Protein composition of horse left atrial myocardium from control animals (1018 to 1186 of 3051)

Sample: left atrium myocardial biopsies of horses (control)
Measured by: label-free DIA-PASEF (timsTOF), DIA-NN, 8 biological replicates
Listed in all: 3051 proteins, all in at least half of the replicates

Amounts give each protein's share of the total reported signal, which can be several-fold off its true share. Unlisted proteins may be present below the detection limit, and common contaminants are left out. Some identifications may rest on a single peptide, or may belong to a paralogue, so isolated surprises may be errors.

ITGB1 (Isoform of A0A9L0TG92, Integrin subunit beta 1) [A0A9L0SCX1]: 100 ppm; NADK2 (Isoform of A0A3Q2GYY5, NAD(+) kinase) [F7DCV0]: 100 ppm; MRPS11 (Isoform of A0A9L0RR50, Mitochondrial ribosomal protein S11) [F7BVG1]: 100 ppm; BCKDHB (Isoform of A0A9L0SWD4, Branched chain keto acid dehydrogenase E1 subunit beta) [A0A9L0S6Y0]: 100 ppm; DCXR (Dicarbonyl and L-xylulose reductase) [F6ZAZ2]: 100 ppm; A0A9L0S923 (Ig-like domain-containing protein): 100 ppm, detected in 7 of 8; COL14A1 (Collagen type XIV alpha 1 chain) [A0A9L0RD15]: 99 ppm; SIAE (Sialic acid acetylesterase) [F7AJB8]: 99 ppm; MYH11 (Isoform of F6W6G5, Myosin heavy chain 11) [A0A9L0S090]: 99 ppm; FGF1 (Isoform of A0A9L0TN35, Fibroblast growth factor 1) [A0A9L0TQU2]: 99 ppm; ILF2 (Isoform of F6R7X1, Interleukin enhancer binding factor 2) [A0A3Q2HNK3]: 99 ppm; AFG3L2 (AFG3 like matrix AAA peptidase subunit 2) [A0A3Q2GTN7]: 99 ppm; H2AC10 (Histone H2A) [A0A9L0SAS0]: 99 ppm.
AARS1 (Isoform of F6XX28, Alanine--tRNA ligase) [A0A3Q2I6Z2]: 99 ppm; F9 (Coagulation factor IX) [F6RFT9]: 98 ppm; APPL1 (Isoform of F6PPE5, Adaptor protein, phosphotyrosine interacting with PH domain and leucine zipper 1) [A0A3Q2IA93]: 98 ppm; OPA1 (Isoform of A0A9L0REY0, Dynamin-like 120 kDa protein, mitochondrial) [A0A5F5PH12]: 98 ppm; GART (Trifunctional purine biosynthetic protein adenosine-3) [F6UW37]: 98 ppm; OCIAD2 (OCIA domain containing 2) [A0A9L0RI58]: 98 ppm; RFK (Isoform of A0A9L0RQ49, Uncharacterized protein) [A0A9L0SPN9]: 98 ppm; GSPT1 (G1 to S phase transition 1) [F6YDK2]: 98 ppm; NUDT5 (Nudix hydrolase 5) [A0A9L0R751]: 98 ppm; PFDN1 (Uncharacterized protein) [A0A9L0SHS8]: 98 ppm; THEM4 (Thioesterase superfamily member 4) [A0A3Q2HEE7]: 98 ppm; PRPSAP1 (Phosphoribosyl pyrophosphate synthetase associated protein 1) [A0A9L0TIU7]: 98 ppm; NDUFB3 (Isoform of F6UVC1, NADH:ubiquinone oxidoreductase subunit B3) [A0A9L0RGU7]: 98 ppm.
CSF1 (Isoform of F6SXC4, Colony stimulating factor 1) [A0A9L0SM88]: 98 ppm; TFG (Isoform of F6UN76, Trafficking from ER to golgi regulator) [A0A3Q2HNR5]: 97 ppm; MSRB3 (Isoform of A0A5F5Q0N9, Peptide-methionine (R)-S-oxide reductase) [A0A3Q2HDE2]: 97 ppm; PPME1 (Isoform of A0A9L0ST10, Protein phosphatase methylesterase 1) [A0A5F5PQ85]: 97 ppm; COQ10A (Isoform of F6UE43, Coenzyme Q10A) [A0A5F5PIV7]: 97 ppm; COQ8A (Coenzyme Q8A) [A0A9L0SB36]: 97 ppm; RABGGTA (Isoform of F6WEB8, Rab geranylgeranyltransferase subunit alpha) [A0A9L0RKL2]: 97 ppm; EFEMP1 (EGF containing fibulin extracellular matrix protein 1) [F6PVG3]: 96 ppm; MRPL12 (Mitochondrial ribosomal protein L12) [F6XAD7]: 96 ppm; KRT82 (Isoform of F7CJ64, Keratin 82) [A0A9L0SKZ2]: 96 ppm; BPGM (Isoform of F7CB51, Bisphosphoglycerate mutase) [A0A9L0TPL1]: 96 ppm; CMPK1 (Isoform of A0A9L0RTE5, UMP-CMP kinase) [F7D3E3]: 96 ppm; AMT (Isoform of A0A5F5PNY2, Aminomethyltransferase) [A0A5F5PN33]: 96 ppm.
NUDCD3 (Isoform of A0A3Q2I9Q1, NudC domain containing 3) [A0A3Q2H1C8]: 96 ppm; PSMD9 (26S proteasome non-ATPase regulatory subunit 9) [F7CPI8]: 96 ppm; CLEC3B (C-type lectin domain family 3 member B) [A0A3Q2GT53]: 96 ppm; MGLL (Isoform of A0A9L0TN00, Monoglyceride lipase) [A0A3Q2HH66]: 95 ppm; AFP (Alpha-fetoprotein) [P49066]: 95 ppm; APOC3 (Apolipoprotein C-III) [P0DN28]: 95 ppm; VWA2 (Isoform of A0A5F5PNB0, von Willebrand factor A domain containing 2) [A0A3Q2H6Y3]: 95 ppm, detected in 7 of 8; PPP1R3A (Isoform of A0A5F5Q4B8, Protein phosphatase 1 regulatory subunit 3A) [F6VA37]: 95 ppm; PHKA1 (Phosphorylase b kinase regulatory subunit) [A0A3Q2IC82]: 95 ppm; PSMD1 (Isoform of A0A9L0RJ47, 26S proteasome non-ATPase regulatory subunit 1) [A0A3Q2GTY7]: 95 ppm; ASL (Isoform of A0A9L0RJP7, Argininosuccinate lyase) [A0A9L0R7U0]: 95 ppm; TSFM (Ts translation elongation factor, mitochondrial) [A0A9L0RM92]: 94 ppm; SRSF1 (Serine/arginine-rich splicing factor 1) [F6YHN4]: 94 ppm.
ACSM5 (AMP-dependent synthetase/ligase domain-containing protein) [A0A3Q2LT20]: 94 ppm; CAPN1 (Calpain 1) [A0A9L0T9Z7]: 94 ppm; MRPL50 (Isoform of A0A9L0R3C9, Mitochondrial ribosomal protein L50) [A0A9L0R6W0]: 94 ppm; LTF (Lactotransferrin) [O77811]: 94 ppm; PSMB7 (Proteasome 20S subunit beta 7) [A0A9L0T9T5]: 94 ppm; RPS3 (Small ribosomal subunit protein uS3) [F7BA94]: 94 ppm; FBXO30 (F-box protein 30) [A0A9L0TE29]: 93 ppm; PHB1 (Prohibitin) [F6SXD7]: 93 ppm; MGST3 (Isoform of F6Z037, Microsomal glutathione S-transferase 3) [A0A9L0SDQ2]: 93 ppm; RPS3A (Small ribosomal subunit protein eS1) [F6Z1Z7]: 93 ppm; PCYT2 (Isoform of F6QCD9, ethanolamine-phosphate cytidylyltransferase) [A0A5F5PUT3]: 93 ppm; CORO1B (Coronin) [F7CVF5]: 93 ppm; YWHAQ (Tyrosine 3-monooxygenase/tryptophan 5-monooxygenase activation protein theta) [A0A9L0TKC7]: 93 ppm.
ARPC3 (Actin-related protein 2/3 complex subunit 3) [F6WE31]: 93 ppm; FHL3 (Four and a half LIM domains 3) [A0A9L0S576]: 92 ppm; TKFC (Triokinase and FMN cyclase) [A0A9L0T180]: 92 ppm; CRK (CRK proto-onco, adaptor protein) [F7BME5]: 92 ppm; RPS11 (Small ribosomal subunit protein uS17) [F7DU34]: 92 ppm; ACAD8 (Isoform of F6ZTZ5, Acyl-CoA dehydrogenase family member 8) [A0A5F5PS75]: 92 ppm; EIF4B (Eukaryotic translation initiation factor 4B) [A0A5F5PKQ6]: 91 ppm; MRPS18B (Isoform of F6ZJX8, Mitochondrial ribosomal protein S18B) [A0A9L0RV12]: 91 ppm; IMPDH2 (Inosine monophosphate dehydrogenase 2) [A0A9L0RH24]: 91 ppm; HNRNPUL2 (Isoform of A0A9L0SV08, Heterogeneous nuclear ribonucleoprotein U like 2) [A0A9L0R2B1]: 91 ppm; TCAP (Titin-cap) [F6ZRJ3]: 91 ppm; ADA (Isoform of A0A9L0SKI6, Adenosine deaminase) [A0A3Q2HVK5]: 91 ppm; CCT6A (Chaperonin containing TCP1 subunit 6A) [F7CG77]: 91 ppm.
HNRNPM (Isoform of A0A9L0T5R9, Heteroous nuclear ribonucleoprotein M) [A0A9L0R5P0]: 90 ppm; PFDN5 (Prefoldin subunit 5) [A0A3Q2I677]: 90 ppm; TBCA (Isoform of F6XV30, Tubulin-specific chaperone A) [A0A3Q2HDD9]: 90 ppm; SCCPDH (Isoform of F6VHF2, Saccharopine dehydrogenase (putative)) [A0A9L0RX59]: 90 ppm; FAM151B (Family with sequence similarity 151 member B) [F7AQM1]: 90 ppm; ARSA (Arylsulfatase A) [F7CJW5]: 90 ppm, detected in 7 of 8; SNCG (Isoform of A0A9L0TEJ9, Synuclein gamma) [A0A3Q2LIG3]: 90 ppm; FBLN5 (Fibulin 5) [A0A3Q2HNH8]: 89 ppm; F6WJI6 (Ig-like domain-containing protein): 89 ppm, detected in 7 of 8; RPS21 (40S ribosomal protein S21) [A0A3Q2LKV4]: 89 ppm; CAPNS1 (Isoform of F6RLT8, Calpain small subunit 1) [A0A3Q2KXP3]: 89 ppm; CARHSP1 (Isoform of A0A9L0SDF3, Calcium regulated heat stable protein 1) [A0A9L0S6S5]: 89 ppm; NAGA (Alpha-galactosidase) [A0A3Q2HXM5]: 88 ppm.
GCAT (Isoform of A0A9L0SYX3, Aminotransferase class I/classII domain-containing protein) [A0A3Q2HRD6]: 88 ppm; H2AC16 (Histone H2A) [A0A9L0SWN0]: 88 ppm; YARS2 (Isoform of A0A9L0QZW0, Tyrosine--tRNA ligase) [F6ZTM2]: 88 ppm; MRPL27 (Mitochondrial ribosomal protein L27) [A0A9L0RQ00]: 88 ppm, detected in 7 of 8; RPL26 (Isoform of A0A9L0TE82, Uncharacterized protein) [A0A9L0RTB5]: 88 ppm; PSME1 (Isoform of A0A9L0SQJ4, Proteasome activator subunit 1) [A0A3Q2IFM4]: 88 ppm; AOC3 (Amine oxidase) [F6T7X3]: 87 ppm; PITHD1 (PITH domain containing 1) [F6SZD6]: 87 ppm; SLC29A1 (Solute carrier family 29 member 1) [A0A3Q2HRQ8]: 87 ppm; MSI1 (Musashi RNA binding protein 1) [F6SCK3]: 87 ppm; SETD7 (Isoform of F7A2C5, Histone-lysine N-methyltransferase SETD7) [A0A3Q2KSV8]: 87 ppm; ARMT1 (Isoform of F6UY34, Sugar phosphate phosphatase) [A0A5F5Q1K6]: 87 ppm; AUH (Isoform of A0A9L0SFD0, AU RNA binding methylglutaconyl-CoA hydratase) [A0A3Q2HYX1]: 87 ppm.
HNRNPR (Heteroous nuclear ribonucleoprotein R) [A0A3Q2LLQ0]: 87 ppm; USP5 (Isoform of A0A9L0TL35, Ubiquitin specific peptidase 5) [A0A9L0TP77]: 87 ppm; ALDH3A2 (Aldehyde dehydrogenase) [A0A3Q2HBG5]: 87 ppm; DPP3 (Isoform of F6TNY4, Dipeptidyl peptidase 3) [A0A5F5PJX3]: 87 ppm; HARS1 (Histidine--tRNA ligase, cytoplasmic) [F6ZCG4]: 87 ppm; ATP1B1 (Sodium/potassium-transporting ATPase subunit beta) [F6PN44]: 87 ppm; ERP44 (Endoplasmic reticulum protein 44) [A0A9L0SY49]: 87 ppm; GMPR (Isoform of A0A9L0RU19, Guanosine monophosphate reductase) [A0A9L0TC00]: 86 ppm; SPCS2 (Signal peptidase complex subunit 2) [A0A5F5PSQ2]: 86 ppm; ADISSP (Isoform of F6Q0K8, Adipose-secreted signaling protein) [A0A5F5PKP4]: 86 ppm; RPL36 (60S ribosomal protein L36) [A0A3Q2LT36]: 86 ppm; USP11 (Isoform of F6PT23, Ubiquitin specific peptidase 11) [A0A9L0RHY4]: 86 ppm; MT-ND2 (NADH-ubiquinone oxidoreductase chain 2) [P48653]: 86 ppm.
RPS16 (Isoform of F6Q4A3, Uncharacterized protein) [A0A9L0RTX8]: 86 ppm; ECM1 (Extracellular matrix protein 1) [F6QYS3]: 86 ppm; SCLY (Isoform of A0A3Q2H2X8, Selenocysteine lyase) [A0A3Q2HL22]: 86 ppm; FAM185A (Isoform of A0A9L0SYA9, Family with sequence similarity 185 member A) [A0A9L0S2D8]: 86 ppm; MTPN (Isoform of A0A3Q2KTR9, Myotrophin) [A0A3Q2I4Z5]: 86 ppm; FBLN2 (Fibulin 2) [F6YCN2]: 86 ppm; PREPL (Prolyl endopeptidase) [F7B4K4]: 85 ppm; ARPC1A (Isoform of A0A9L0S565, Uncharacterized protein) [A0A9L0SGR2]: 85 ppm; EIF4A2 (Eukaryotic translation initiation factor 4A2) [A0A9L0RLT1]: 85 ppm; PARP1 (Isoform of A0A3Q2HCI1, Poly) [A0A3Q2HW52]: 85 ppm; LOC100061656 (Alpha-2-macroglobulin) [F6QAD8]: 85 ppm; RPS2 (Isoform of F6Y739, Small ribosomal subunit protein uS5) [A0A5F5Q172]: 85 ppm; DCTN1 (Isoform of A0A9L0T9N5, Dynactin subunit 1) [A0A3Q2GX47]: 85 ppm.
MRPL4 (Isoform of F6WYA2, Mitochondrial ribosomal protein L4) [A0A5F5PNU6]: 85 ppm; LCP1 (Isoform of A0A5F5Q0H5, Lymphocyte cytosolic protein 1) [A0A3Q2GX59]: 85 ppm; VPS4A (vesicle-fusing ATPase) [A0A3Q2HUA3]: 85 ppm, detected in 5 of 8; CSNK2A2 (Isoform of F6ZR68, Casein kinase 2 alpha 2) [A0A5F5PNM4]: 85 ppm; NUCB2 (Isoform of A0A9L0TMZ6, Nucleobindin 2) [A0A5F5PF53]: 84 ppm; CSNK2A1 (Protein kinase domain-containing protein) [A0A3Q2I8V6]: 84 ppm; LAMP1 (Isoform of A0A9L0TAL9, Lysosomal associated membrane protein 1) [A0A3Q2GV00]: 84 ppm; AK4 (Isoform of A0A3Q2LTD9, Adenylate kinase 4, mitochondrial) [F7AWU9]: 84 ppm; GFM1 (Uncharacterized protein) [A0A9L0SIA2]: 84 ppm; DDB1 (Damage specific DNA binding protein 1) [A0A9L0SEP4]: 84 ppm; IL1RAP (Isoform of F7ASE1, Interleukin 1 receptor accessory protein) [A0A5F5PI46]: 83 ppm; NDUFAF5 (Isoform of F7BWH1, NADH:ubiquinone oxidoreductase complex assembly factor 5) [A0A9L0R7N8]: 83 ppm; PSMB6 (Proteasome subunit beta) [F6W2I4]: 83 ppm.
A0A9L0SF58 (ATP synthase membrane subunit 6.8PL): 83 ppm; MBNL2 (Isoform of F6U7Z6, Muscleblind like splicing regulator 2) [A0A3Q2H9V6]: 83 ppm; VWA3B (Isoform of A0A9L0RMR4, von Willebrand factor A domain containing 3B) [A0A3Q2HPV0]: 83 ppm, detected in 7 of 8; ISCU (Isoform of A0A9L0R8M6, Iron-sulfur cluster assembly enzyme) [A0A3Q2HDM9]: 83 ppm; TBCB (Isoform of A0A9L0S381, Tubulin folding cofactor B) [F6UNW8]: 83 ppm; WDR77 (WD repeat domain 77) [F7A4K0]: 82 ppm; RPL15 (Ribosomal protein L15) [F6RMA4]: 82 ppm; OSGEP (Isoform of A0A9L0SPP9, N(6)-L-threonylcarbamoyladenine synthase) [F7C4W2]: 82 ppm, detected in 7 of 8; RBM8A (RNA-binding protein 8A) [F6XEW8]: 82 ppm; DCUN1D1 (Isoform of A0A9L0TD31, DCN1-like protein) [A0A3Q2L4P3]: 82 ppm; FAM162A (Family with sequence similarity 162 member A) [A0A9L0QZR9]: 81 ppm; SNTA1 (Syntrophin alpha 1) [F6V2J7]: 81 ppm; GNPDA1 (Glucosamine-6-phosphate deaminase 1) [A0A9L0SZQ7]: 81 ppm.
EIF3C (Eukaryotic translation initiation factor 3 subunit C) [F6Z4N9]: 81 ppm; GALNS (N-acetylgalactosamine-6-sulfatase) [F6Y366]: 81 ppm, detected in 7 of 8; COL6A6 (Isoform of A0A9L0SGD3, Collagen type VI alpha 6 chain) [A0A9L0RCL8]: 81 ppm; FCSK (Fucose kinase) [A0A9L0RJQ5]: 81 ppm; DYNLL1 (Uncharacterized protein) [A0A9L0RNR2]: 81 ppm; CNBP (CCHC-type zinc finger nucleic acid binding protein) [F6YF95]: 80 ppm; TPP1 (Isoform of F6TJX5, Tripeptidyl peptidase 1) [A0A9L0RFS6]: 80 ppm; COPS4 (COP9 signalosome complex subunit 4) [A0A3Q2I1G9]: 80 ppm; CUL3 (Isoform of A0A5F5Q1S8, Cullin 3) [A0A5F5PNP3]: 80 ppm; SUMO2 (Isoform of A0A9L0TKU7, Rad60/SUMO-like domain-containing protein) [A0A3Q2GWB7]: 80 ppm; GPT (alanine transaminase) [F6ZQJ8]: 80 ppm; GGACT (Isoform of A0A9L0R2D2, Gamma-glutamylamine cyclotransferase) [A0A9L0R181]: 80 ppm; GNAO1 (Isoform of A0A3Q2LGA4, G protein subunit alpha o1) [F6ZUY5]: 80 ppm.